# Protein content of a commercial whole-cell Bordetella pertussis vaccine (1 to 381 of 1527)

Whole-cell pertussis vaccines are suspensions of killed Bordetella pertussis, the bacterium that causes whooping cough, and are usually given combined with diphtheria and tetanus toxoids. Proteins extracted from a commercial whole-cell vaccine were digested with trypsin and identified by LC-MS/MS against the reference proteome of the Tohama I strain. Acellular vaccines, by contrast, contain only a few purified antigens.

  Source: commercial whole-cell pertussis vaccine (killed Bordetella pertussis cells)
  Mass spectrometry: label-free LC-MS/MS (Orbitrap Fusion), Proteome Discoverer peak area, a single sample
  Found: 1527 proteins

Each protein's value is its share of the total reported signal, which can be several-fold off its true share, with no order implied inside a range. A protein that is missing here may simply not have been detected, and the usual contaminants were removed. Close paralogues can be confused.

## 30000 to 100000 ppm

| symbol | accession | description |
| --- | --- | --- |
| groEL | P48210 | Chaperonin GroEL |

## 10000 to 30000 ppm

| gene | accession | protein name |
| --- | --- | --- |
| acpP | Q7VW32 | Acyl carrier protein |
| ahpC | Q7VTI5 | Alkyl hydroperoxide reductase |
| BP0410 | Q7VSK4 | Putative universal stress protein |
| BP0840 | Q04064 | Outer membrane porin protein BP0840 |
| BP1057 | Q7VZ75 | Putative membrane protein |
| clpB | Q7VYV6 | Chaperone protein ClpB |
| fusA | Q7VTD5 | Elongation factor G |
| sucC | Q7VVU5 | Succinate--CoA ligase [ADP-forming] subunit beta |
| tuf1 | Q7TT91 | Elongation factor Tu |

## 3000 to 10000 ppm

| gene | accession | name |
| --- | --- | --- |
| acnA | Q7VX12 | Aconitate hydratase |
| acnB | Q7VX06 | Aconitate hydratase B |
| argC | Q7VUW0 | N-acetyl-gamma-glutamyl-phosphate reductase |
| argD2 | Q7VSH3 | Acetylornithine aminotransferase 2 |
| aroG | Q7VV05 | Phospho-2-dehydro-3-deoxyheptonate aldolase |
| asd | P41399 | Aspartate-semialdehyde dehydrogenase |
| atpD | Q7VU44 | ATP synthase subunit beta |
| bfr | Q7W0G1 | Bacterioferritin |
| BP0103 | Q7W0L1 | Probable class IV aminotransferase |
| BP0205 | Q7W0D8 | Putative exported protein |
| BP0385 | Q7VSM1 | Putative exported protein |
| BP0965 | Q7VZE7 | Antioxidant protein |
| BP1315 | Q7VYK8 | Universal stress family protein |
| BP1440 | Q7VYB0 | Putative membrane protein |
| BP3346 | Q7VU00 | Putative TolQ-like translocation protein |
| BP3561 | P40415 | Probable parvulin-type peptidyl-prolyl cis-trans isomerase |
| bph2 | Q7VWY4 | DNA-binding protein Bph2 |
| brkA | Q45340 | BrkA autotransporter |
| bvgA | P0A4H2 | Virulence factors putative positive transcription regulator BvgA |
| dnaK | Q7VVY2 | Chaperone protein DnaK |
| eno | Q7VW79 | Enolase |
| etfB | Q7VZF0 | Electron transfer flavoprotein beta-subunit |
| fba | Q7VY44 | Fructose-bisphosphate aldolase |
| fhaB | P12255 | Filamentous hemagglutinin |
| gap | Q7VZB9 | Glyceraldehyde-3-phosphate dehydrogenase |
| gcvP | Q7W0E3 | Glycine dehydrogenase (decarboxylating) |
| gcvT | Q7W0E5 | Aminomethyltransferase |
| gltA | Q7VWA4 | Citrate synthase |
| glyA | Q7VUW7 | Serine hydroxymethyltransferase |
| htpG | Q7W0M8 | Chaperone protein HtpG |
| hupB | Q79GE7 | DNA-binding protein Hu-beta |
| icd | Q7VVZ2 | Isocitrate dehydrogenase |
| maeB | Q7VZ22 | NADP-dependent malic enzyme |
| mdh | Q7VW97 | Malate dehydrogenase |
| minD | Q7VU92 | Site-determining protein |
| mucD | Q7VW38 | Serine protease |
| odhA | Q7VZ18 | 2-oxoglutarate dehydrogenase E1 component |
| odhB | Q7VZ17 | Dihydrolipoyllysine-residue succinyltransferase component of 2-oxoglutarate dehydrogenase complex |
| odhL | Q7VZ16 | Dihydrolipoyl dehydrogenase |
| ompA | Q7VZG6 | Outer membrane protein A |
| pepA | Q7VW48 | Probable cytosol aminopeptidase |
| pnp | Q7VZU0 | Polyribonucleotide nucleotidyltransferase |
| ppiB | Q7VX98 | Peptidyl-prolyl cis-trans isomerase |
| ppsA | Q7VYB3 | Phosphoenolpyruvate synthase |
| purA | Q7VWM1 | Adenylosuccinate synthetase |
| putA | Q7VVC8 | Bifunctional protein PutA |
| sdhA | Q7VWA1 | Succinate dehydrogenase flavoprotein subunit |
| sodB | P37369 | Superoxide dismutase [Fe] |
| sspA | Q7W083 | Stringent starvation protein A |
| sucD | Q7VVU6 | Succinate--CoA ligase |
| tig | Q7VXI8 | Trigger factor |
| tsf | Q7VYC9 | Elongation factor Ts |
| vag8 | Q79GN7 | Autotransporter |
| wbpO | Q7VUE7 | Polysaccharide biosynthesis protein |

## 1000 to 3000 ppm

| symbol | accession | name |
| --- | --- | --- |
| aceE | Q7VZC5 | Pyruvate dehydrogenase E1 component |
| aceF | Q7VZC4 | Acetyltransferase component of pyruvate dehydrogenase complex |
| ahcY | Q7VUL8 | Adenosylhomocysteinase |
| alaS | Q7VXE1 | Alanine--tRNA ligase |
| argB | Q7VSM2 | Acetylglutamate kinase |
| argG | Q7VTJ9 | Argininosuccinate synthase |
| ascD | Q7VXF7 | CDP-6-deoxy-L-threo-D-glycero-4-hexulose-3-dehy drase reductase |
| ask | Q7VX91 | Aspartokinase |
| aspS | Q7W001 | Aspartate--tRNA(Asp/Asn) ligase |
| atpA | Q7VU46 | ATP synthase subunit alpha |
| atpC | Q7VU43 | ATP synthase epsilon chain |
| bfrD | P81549 | Probable TonB-dependent receptor BfrD |
| bllY | Q7VUN9 | Putative hemolysin |
| BP0190 | Q7W0E8 | Probable orn/arg/lys decarboxylase |
| BP0250 | Q7W0A0 | Putative exported protein |
| BP0387 | Q7VSL9 | Putative exported protein |
| BP0683 | Q7W018 | 4,5-dihydroxyphthalate decarboxylase |
| BP0824 | P0A320 | Azurin |
| BP0906 | Q7VZJ6 | Putative peptidase |
| BP0991 | Q7VZC7 | Two-component response regulator |
| BP1238 | Q7VYS1 | Putative glutathione-S-transferase |
| BP1305 | Q7VYL4 | Formyl-CoA transferase |
| BP1359 | Q7VYH9 | Putative mandelate racemase |
| BP1360 | Q7VYH8 | 2-dehydropantoate 2-reductase |
| BP1364 | Q7VYH5 | Putative amino-acid ABC transporter, periplasmic amino acid-binding protein |
| BP1435 | Q7VYB4 | Putative phosphoenolpyruvate synthase regulatory protein |
| BP1485 | Q7VY72 | Putative membrane protein |
| BP1721 | Q7VXN0 | Putative peptidase |
| BP2187 | Q7VWM2 | Putative transferase |
| BP2452 | Q7VW21 | UPF0246 protein BP2452 |
| BP2497 | Q7VVY4 | Putative zinc protease |
| BP2534 | Q7VVV2 | Putative exported protein |
| BP2747 | Q7VVC9 | Putative ABC transport solute-binding protein |
| BP2770 | Q7VVA9 | Probable short-chain dehydrogenase |
| BP2784 | Q7VVA1 | Homoserine dehydrogenase |
| BP2788 | Q7VV97 | PIN domain-containing protein |
| BP2818 | Q7VV70 | Lipoprotein |
| BP2891 | Q7VV19 | Glutathione S-transferase |
| BP2936 | Q7VUX9 | Putative exported protein |
| BP2993 | Q7VUT1 | Putative carbohydrate kinase |
| BP3084 | Q7VUK2 | CobW C-terminal domain-containing protein |
| BP3130 | Q7VUG6 | Putative cyclase |
| BP3341 | Q7VU05 | Putative periplasmic protein |
| BP3342 | Q7VU04 | Putative peptidoglycan-associated lipoprotein |
| BP3584 | Q7VTF6 | RidA family protein |
| BP3624 | Q7VTC2 | Putative aldehyde dehydrogenase |
| BP3755 | Q7VT02 | Putative outer membrane protein |
| BP3760 | Q7VSZ7 | Putative lipoprotein |
| BP3761 | Q7VSZ6 | Putative exported protein |
| BP3831 | Q7VSU1 | Putative ABC transporter periplasmic amino acid-binding protein |
| bph3 | Q79GJ5 | Putative DNA-binding protein (Histone) |
| carA | Q7VY98 | Carbamoyl-phosphate synthase small chain |
| carB | Q7VY97 | Carbamoyl-phosphate synthase large chain |
| clpP | Q7VXI7 | ATP-dependent Clp protease proteolytic subunit |
| coaD | Q7VTP4 | Phosphopantetheine adenylyltransferase |
| cydA | Q7W094 | Cytochrome D ubiquinol oxidase subunit I |
| cysI | Q7VTS8 | Putative sulfite reductase |
| dapA | Q7VXZ8 | 4-hydroxy-tetrahydrodipicolinate synthase |
| dapD | P0A4U8 | 2,3,4,5-tetrahydropyridine-2,6-dicarboxylate N-succinyltransferase |
| dcd | Q7W0F2 | dCTP deaminase |
| ddl | Q7VUQ5 | D-alanine--D-alanine ligase |
| dnaN | Q7VSE1 | DNA polymerase III subunit beta |
| dps | Q7VXW0 | Putative DNA-binding protein |
| dsbA | Q7W0K2 | Thiol:disulfide interchange protein DsbA |
| etfA | Q7VZE9 | Electron transfer flavoprotein alpha-subunit |
| fabF | Q7VW33 | 3-oxoacyl-[acyl-carrier-protein] synthase 2 |
| fabI | Q7VUA3 | Enoyl-[acyl-carrier-protein] reductase |
| folP | Q7VZ58 | Dihydropteroate synthase |
| frr | Q7VYC7 | Ribosome-recycling factor |
| ftsA | Q7VUQ7 | Cell division protein FtsA |
| fumC | Q7W0A2 | Fumarate hydratase class II |
| glcB | Q7VT71 | Malate synthase G |
| glmM | Q7VZ59 | Phosphoglucosamine mutase |
| glmS | Q7VRZ3 | Glutamine--fructose-6-phosphate aminotransferase [isomerizing] |
| glmU | Q7VT27 | Bifunctional protein GlmU |
| gltB | Q7VT04 | Glutamate synthase |
| glyS | Q7W0Q5 | Glycine--tRNA ligase beta subunit |
| gor | Q7VWS6 | Glutathione reductase |
| gpmA | Q7VS43 | 2,3-bisphosphoglycerate-dependent phosphoglycerate mutase |
| guaA | Q7VVM4 | GMP synthase [glutamine-hydrolyzing] |
| guaB | Q7VVM3 | Inosine-5'-monophosphate dehydrogenase |
| gyrB | Q7VSE2 | DNA gyrase subunit B |
| hemC | Q7VVU9 | Porphobilinogen deaminase |
| hemL | Q7W050 | Glutamate-1-semialdehyde 2,1-aminomutase |
| hflC | Q7VWL9 | Protein HflC |
| hflK | Q7VWL8 | Putative membrane protein |
| hisA | Q7VSY7 | 1-(5-phosphoribosyl)-5-[(5-phosphoribosylamino)methylideneamino] imidazole-4-carboxamide isomerase |
| hisG | Q7VSZ2 | ATP phosphoribosyltransferase |
| hldD | Q7VZF5 | ADP-L-glycero-D-manno-heptose-6-epimerase |
| ileS | Q7VXK3 | Isoleucine--tRNA ligase |
| ilvC | Q7VZU4 | Ketol-acid reductoisomerase (NADP(+)) |
| ilvD1 | Q7W069 | Dihydroxy-acid dehydratase 1 |
| ilvE | Q7VTV5 | Branched-chain amino acid aminotransferase |
| infB | Q7VYR2 | Translation initiation factor IF-2 |
| katA | P0A323 | Catalase |
| ldh | Q7VSM5 | Putative L-lactate dehydrogenase |
| leuS | Q7VWY7 | Leucine--tRNA ligase |
| lldD | Q7VSE6 | L-lactate dehydrogenase |
| lon | Q7VRY1 | Lon protease |
| lpdA | Q7VZC3 | Dihydrolipoyl dehydrogenase |
| map | Q7VYD1 | Methionine aminopeptidase |
| metE | Q7VVU3 | 5-methyltetrahydropteroyltriglutamate--homocysteine methyltransferase |
| metK | Q7VUL5 | S-adenosylmethionine synthase |
| mreB | Q7VSN0 | Rod shape-determining protein |
| nrdB | Q7VUU0 | Ribonucleoside-diphosphate reductase subunit beta |
| nuoF | Q7VZQ0 | Respiratory-chain NADH dehydrogenase, 51 kDa subunit |
| nuoG | Q7VZP9 | NADH-quinone oxidoreductase |
| nusA | Q7VYR3 | Transcription termination/antitermination protein NusA |
| nusG | Q7W0S4 | Transcription termination/antitermination protein NusG |
| pal | Q7VU04 | Peptidoglycan-associated protein |
| panC | Q7VSV1 | Pantothenate synthetase |
| pcp | Q7VUT2 | Putative lipoprotein |
| pepN | Q7VZM8 | Aminopeptidase N |
| pgk | Q7VZB8 | Phosphoglycerate kinase |
| ppa | Q7VVV3 | Inorganic pyrophosphatase |
| prn | P14283 | Pertactin autotransporter |
| proS | Q7VTZ8 | Proline--tRNA ligase |
| prs | Q7VUH1 | Ribose-phosphate pyrophosphokinase |
| pstS | Q7VZ63 | Phosphate-binding protein PstS |
| purB | Q7VV20 | Adenylosuccinate lyase |
| purF | Q7VYD4 | Amidophosphoribosyltransferase |
| purH | Q7VTU1 | Bifunctional purine biosynthesis protein PurH |
| purM | Q7W0A7 | Phosphoribosylformylglycinamidine cyclo-ligase |
| pykA | Q7VU09 | Pyruvate kinase |
| pyrG | Q7VW76 | CTP synthase |
| pyrH | Q7VYC8 | Uridylate kinase |
| rho | Q7VYP9 | Transcription termination factor Rho |
| ribH | Q7VTN4 | 6,7-dimethyl-8-ribityllumazine synthase |
| rplA | Q7W0S2 | Large ribosomal subunit protein uL1 |
| rplD | Q7VTD2 | Large ribosomal subunit protein uL4 |
| rplE | Q7VTB9 | Large ribosomal subunit protein uL5 |
| rplF | Q7VTB6 | Large ribosomal subunit protein uL6 |
| rplI | Q7VV92 | Large ribosomal subunit protein bL9 |
| rplJ | Q7W0S1 | Large ribosomal subunit protein uL10 |
| rplV | Q7VTC8 | Large ribosomal subunit protein uL22 |
| rplW | Q7VTD1 | Large ribosomal subunit protein uL23 |
| rplY | Q7VUH2 | Large ribosomal subunit protein bL25 |
| rpoA | P0A4E5 | DNA-directed RNA polymerase subunit alpha |
| rpoB | Q7W0R9 | DNA-directed RNA polymerase subunit beta |
| rpoC | Q7W0R8 | DNA-directed RNA polymerase subunit beta' |
| rpoD | Q7VWM5 | RNA polymerase sigma factor RpoD |
| rpsA | Q7VZG0 | 30S ribosomal protein S1 |
| rpsC | Q7VTC7 | Small ribosomal subunit protein uS3 |
| rpsJ | Q7VTD4 | Small ribosomal subunit protein uS10 |
| rpsP | Q7VXD8 | Small ribosomal subunit protein bS16 |
| sbp | Q7VZE6 | Sulfate-binding protein |
| sdhB | Q7VWA2 | Succinate dehydrogenase iron-sulfur subunit |
| secA | Q7VUR2 | Protein translocase subunit SecA |
| secD | Q7VZ84 | Protein translocase subunit SecD |
| smoM | Q7VY71 | Putative periplasmic solute-binding protein |
| ssb | P66846 | Single-stranded DNA-binding protein |
| tcfA | Q79GX8 | Tracheal colonization factor |
| thiG | Q7VTE5 | Thiazole synthase |
| tktA | Q7VZC0 | Transketolase 1 |
| tolB | Q7VU03 | Tol-Pal system protein TolB |
| trpA | Q7VTF0 | Tryptophan synthase alpha chain |
| trpE | Q7VU64 | Anthranilate synthase component I |
| trxA | Q7VYP8 | Thioredoxin 1 |
| trxB | Q7VW04 | Thioredoxin reductase |
| tyrB | Q7VXH5 | Aminotransferase |
| tyrS | Q7VUW5 | Tyrosine--tRNA ligase |
| upp | Q7VZ79 | Uracil phosphoribosyltransferase |
| wbpP | Q7TTK0 | Capsular polysaccharide biosynthesis protein |

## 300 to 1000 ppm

| gene name | accession | protein |
| --- | --- | --- |
| accA | Q7VX94 | Acetyl-coenzyme A carboxylase carboxyl transferase subunit alpha |
| acsA | Q7VW58 | Acetyl-coenzyme A synthetase |
| ahpD | Q7VTI6 | Alkyl hydroperoxide reductase AhpD |
| argH | Q7VVG6 | Argininosuccinate lyase |
| argJ | Q7VSW3 | Arginine biosynthesis bifunctional protein ArgJ |
| argS | Q7W0K0 | Arginine--tRNA ligase |
| arsC | Q7VYL3 | Arsenate reductase |
| basR | Q79GE3 | Response regulator protein |
| bipA | Q7VZ27 | Putative outer membrane ligand binding protein |
| BP0258 | Q7W095 | HTH-type transcriptional regulator |
| BP0279 | Q7W078 | GTP cyclohydrolase 1 type 2 homolog |
| BP0535 | Q7VSA2 | Alkyl hydroperoxide reductase AhpD |
| BP0606 | Q7VS44 | Rhodanese domain-containing protein |
| BP0627 | Q7VS27 | Probable enoyl-CoA hydratase/isomerase |
| BP0690 | Q7W014 | Nucleotide-binding protein BP0690 |
| BP0977 | Q7VZD8 | Probable oxidoreductase |
| BP1047 | Q7VZ83 | Putative secreted protein |
| BP1189 | Q7VYW4 | Lipoprotein |
| BP1300 | Q7VYL8 | Putative glutathione transferase |
| BP1467 | Q7VY87 | Iron-sulfur cluster carrier protein |
| BP1569 | Q7VXZ9 | Putative lipoprotein |
| BP1611 | Q7VXW5 | Putative translational inhibitor |
| BP1722 | Q7VXM9 | Predicted 3'-5' exonuclease PolB-like domain-containing protein |
| BP1852 | Q7VXC7 | Putative glutamine-binding periplasmic protein |
| BP1887 | Q7VXB3 | Putative exported protein |
| BP2059 | Q7VWX5 | Putative thiolase |
| BP2307 | Q7VWF0 | Conserved ATP-binding protein |
| BP2535 | Q7VVV1 | Putative exported protein |
| BP2564 | Q7VVS3 | Putative lipoprotein |
| BP2693 | Q7VVH2 | Putative gamma-glutamyltranspeptidase |
| BP2700 | Q7VVG8 | Putative NAD synthetase |
| BP2715 | Q7VVF4 | AhpC/TSA-family protein |
| BP2785 | Q7VVA0 | Putative aminotransferase |
| BP2815 | Q7VV73 | Glycosyl hydrolase |
| BP2841 | Q7VV55 | Putative short-chain dehydrogenase |
| BP2906 | Q7VV07 | Putative oxidoreductase |
| BP2909 | Q7VV04 | Protease TldD |
| BP2916 | Q7VUZ9 | Nucleotide-binding protein BP2916 |
| BP2953 | Q7VUW6 | YbhB/YbcL family Raf kinase inhibitor-like protein |
| BP2964 | Q7VUV6 | Metalloprotease PmbA |
| BP3139 | Q7VUF7 | Putative oxidoreductase |
| BP3218 | Q7VUA1 | Putative membrane protein |
| BP3321 | Q7VU19 | Putative amidase |
| BP3420 | Q7VTT7 | Putative serine/threonine dehydratase |
| BP3425 | Q7VTT5 | Carbonic anhydrase |
| BP3465 | Q7VTQ0 | Activator of Hsp90 ATPase homologue 1/2-like C-terminal domain-containing protein |
| BP3528 | Q7VTK3 | Cys/Met metabolism PLP-dependent enzyme |
| BP3529 | P0A3X2 | PKHD-type hydroxylase BP3529 |
| BP3559 | Q7VTI0 | Cell division protein ZipA |
| BP3599 | Q7VTE3 | Protein-L-isoaspartate O-methyltransferase |
| BP3689 | Q7VT64 | Putative membrane protein |
| BP3754 | Q7VT03 | Glutamate synthase |
| BP3828 | Q7VSU4 | Putative amino acid ABC transporter ATP-binding protein |
| clpX | Q7VXI6 | ATP-dependent Clp protease ATP-binding subunit ClpX |
| cpoB | Q7VU05 | Cell division coordinator CpoB |
| ctpA | Q7VS41 | Putative carboxy-terminal processing protease |
| cyaY | Q7VT96 | Iron-sulfur cluster assembly protein CyaY |
| dadA | Q7VXF6 | D-amino acid dehydrogenase small subunit |
| der | Q7VWL4 | GTPase Der |
| dnaJ | Q7VVY3 | Chaperone protein DnaJ |
| dsbD | Q7VTA4 | Thiol:disulfide interchange protein DsbD |
| fabD | Q7VW30 | Malonyl CoA-acyl carrier protein transacylase |
| fabE | Q7VUS8 | Biotin carboxyl carrier protein of acetyl-CoA carboxylase |
| fabG | Q7VUS9 | Biotin carboxylase |
| fabH | Q7VW29 | Beta-ketoacyl-[acyl-carrier-protein] synthase III |
| fahA | Q7VUG1 | Fumarylacetoacetase |
| fbp | Q7VZM9 | Fructose-1,6-bisphosphatase class 1 |
| fhaC | P35077 | Filamentous hemagglutinin transporter protein FhaC |
| folD1 | Q7VZC8 | Bifunctional protein FolD 1 |
| gatB | Q7VSN3 | Aspartyl/glutamyl-tRNA(Asn/Gln) amidotransferase subunit B |
| gcdH | Q7VY26 | Glutaryl-CoA dehydrogenase |
| gdhA | Q7VSN6 | Glutamate dehydrogenase |
| glnH | Q7VXZ7 | Glutamine-binding periplasmic protein |
| glnS | Q7VU94 | Glutamine--tRNA ligase |
| gloB | Q7VUA5 | Hydroxyacylglutathione hydrolase |
| gltX | Q7VUU5 | Glutamate--tRNA ligase |
| goaG | Q7VX43 | 4-aminobutyrate aminotransferase |
| groES | P0A339 | Co-chaperonin GroES |
| gyrA | Q7VZG5 | DNA gyrase subunit A |
| hisB | Q7VSY9 | Imidazoleglycerol-phosphate dehydratase |
| hisD | Q7VSZ1 | Histidinol dehydrogenase |
| hisF | Q7VSY6 | Imidazole glycerol phosphate synthase subunit HisF |
| hisS | Q7VWL1 | Histidine--tRNA ligase |
| hslO | Q7VW86 | 33 kDa chaperonin |
| ilvG | Q7VY25 | Putative acetolactate synthase large subunit |
| ispB | Q7VZX2 | Octaprenyl-diphosphate synthase |
| ispH | Q7VYS2 | 4-hydroxy-3-methylbut-2-enyl diphosphate reductase |
| kdsA | Q7VW77 | 2-dehydro-3-deoxyphosphooctonate aldolase |
| lepA | P56865 | Elongation factor 4 |
| leuA | Q7W0I9 | 2-isopropylmalate synthase |
| leuB | Q7VY73 | 3-isopropylmalate dehydrogenase |
| lipA | Q7W0K8 | Lipoyl synthase |
| lysA | Q7VT97 | Diaminopimelate decarboxylase |
| lysS | Q7VZ37 | Lysine--tRNA ligase |
| metG | Q7W0F7 | Methionine--tRNA ligase |
| mnmA | Q7U359 | tRNA-specific 2-thiouridylase MnmA |
| moeA | Q7VY89 | Molybdopterin biosynthesis protein |
| msbA | Q7VWD8 | ATP-dependent lipid A-core flippase |
| murD | Q7VUQ1 | UDP-N-acetylmuramoylalanine--D-glutamate ligase |
| murE | Q7VUP9 | UDP-N-acetylmuramoyl-L-alanyl-D-glutamate--2,6-diaminopimelate ligase |
| nadE | Q7VVG8 | Glutamine-dependent NAD(+) synthetase |
| nnrD | Q7VU32 | ADP-dependent (S)-NAD(P)H-hydrate dehydratase |
| nuoD | Q7VZQ2 | NADH-quinone oxidoreductase subunit D |
| ompQ | Q79GG1 | Outer membrane porin protein OmpQ |
| oplaH | Q7VXA8 | 5-oxoprolinase |
| parC | Q7VYP5 | DNA topoisomerase 4 subunit A |
| parE | Q7VYP7 | DNA topoisomerase 4 subunit B |
| petC | Q7W082 | Cytochrome C1 |
| pgi | Q7VUF4 | Glucose-6-phosphate isomerase |
| pgm | Q7VUF5 | Phosphoglucomutase |
| pheA | Q7VZG3 | p-protein [includes: chorismate mutase and prephenate dehydratase] |
| pheT | Q7VVR5 | Phenylalanine--tRNA ligase beta subunit |
| prlC | Q7VZC9 | Oligopeptidase A |
| proC | Q7VYN6 | Pyrroline-5-carboxylate reductase |
| ptxA | P04977 | Pertussis toxin subunit 1 |
| ptxD | P0A3R5 | Pertussis toxin subunit 4 |
| purC | Q7VY42 | Phosphoribosylaminoimidazole-succinocarboxamide synthase |
| purD | Q7VWE8 | Phosphoribosylamine--glycine ligase |
| purT | Q7W006 | Formate-dependent phosphoribosylglycinamide formyltransferase |
| purU | Q7VU69 | Formyltetrahydrofolate deformylase |
| pyrB | Q7VVS5 | Aspartate transcarbamoylase |
| pyrC | Q7VUP3 | Dihydroorotase |
| pyrE | Q7VSN4 | Orotate phosphoribosyltransferase |
| pyrF | Q7VTM9 | Orotidine 5'-phosphate decarboxylase |
| qor | Q7VWH1 | Quinone oxidoreductase |
| recA | P0A448 | Protein RecA |
| risA | Q79GE2 | Tresponse regulator protein |
| rplB | Q7VTD0 | Large ribosomal subunit protein uL2 |
| rplK | Q7W0S3 | Large ribosomal subunit protein uL11 |
| rplP | Q7VTC6 | Large ribosomal subunit protein uL16 |
| rplQ | Q7VTA6 | Large ribosomal subunit protein bL17 |
| rpsB | Q7VYD0 | Small ribosomal subunit protein uS2 |
| rpsE | Q7VTB4 | Small ribosomal subunit protein uS5 |
| rpsF | Q7VV89 | Small ribosomal subunit protein bS6 |
| rpsG | Q7VTD6 | Small ribosomal subunit protein uS7 |
| rpsO | Q7VZU1 | Small ribosomal subunit protein uS15 |
| rpsQ | Q7VTC4 | Small ribosomal subunit protein uS17 |
| rsmH | Q7VUP6 | Ribosomal RNA small subunit methyltransferase H |
| smc | Q79GE1 | Chromosome partition protein Smc |
| sphB1 | Q7W0C9 | Autotransporter subtilisin-like protease |
| thrS | Q7VY64 | Threonine--tRNA ligase |
| thyA | Q7VUE3 | Thymidylate synthase |
| tolQ | Q7VU00 | Tol-Pal system protein TolQ |
| topB | Q7VSG5 | DNA topoisomerase |
| tpiA | Q7VZT5 | Triosephosphate isomerase |
| trpB | Q7VTF1 | Tryptophan synthase beta chain |
| trpD | Q7VU66 | Anthranilate phosphoribosyltransferase |
| trpG | Q7VU65 | Anthranilate synthase component II |
| trxC | Q7VXN6 | Thioredoxin 2 |
| typA | Q7VYR0 | GTP-binding elongation factor |
| ugpB | Q7VYN5 | Glycerol-3-phosphate-binding periplasmic protein |
| ugpQ | Q7VXM0 | Glycerophosphoryl diester phosphodiesterase |
| uvrD | Q7VRY2 | DNA helicase |
| ychF | Q7VUH5 | Ribosome-binding ATPase YchF |

Chaperones (GroEL, DnaK, ClpB, HtpG), elongation factors Tu and G, and citric acid cycle enzymes such as succinyl-CoA ligase, aconitase and 2-oxoglutarate dehydrogenase dominate the top of the list, together with oxidative-stress proteins like AhpC, SodB and bacterioferritin. The virulence regulator BvgA and the autotransporters Vag8 and BrkA also rank high, consistent with bacteria grown in the virulent phase. Values are each protein's share of the total identified signal in a single run, not absolute amounts. Identifications rely on the Tohama I reference sequences, so proteins whose alleles differ in the vaccine strain may be matched imperfectly.